## Rattus norvegicus Rbm12b, RNA binding motif protein 12B [D3ZM54]

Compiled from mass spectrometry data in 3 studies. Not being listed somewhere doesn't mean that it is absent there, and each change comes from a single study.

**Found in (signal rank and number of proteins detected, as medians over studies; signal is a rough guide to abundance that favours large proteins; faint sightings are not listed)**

• cultured neuronal cells  #460 of 6300 (1 study)
• INS-1E cells  #1500 of 10000 (1 study)
• primitive heart tube  #3600 of 7100 (1 study)
• heart primordium  #4000 of 7200 (1 study)

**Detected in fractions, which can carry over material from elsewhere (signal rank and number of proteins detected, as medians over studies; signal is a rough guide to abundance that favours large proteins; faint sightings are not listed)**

• INS-1E cells, nucleus  #180 of 9300 (1 study)

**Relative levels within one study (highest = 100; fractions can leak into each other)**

• fractions of INS-1E cells: nucleus 100, whole 5, membranes 1

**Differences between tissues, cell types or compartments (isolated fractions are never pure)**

• membrane fraction vs total lysate, in Rattus norvegicus INS-1E cells: 4.1x lower (n=3)
• nucleus vs total lysate, in Rattus norvegicus INS-1E cells: 18x higher (n=3)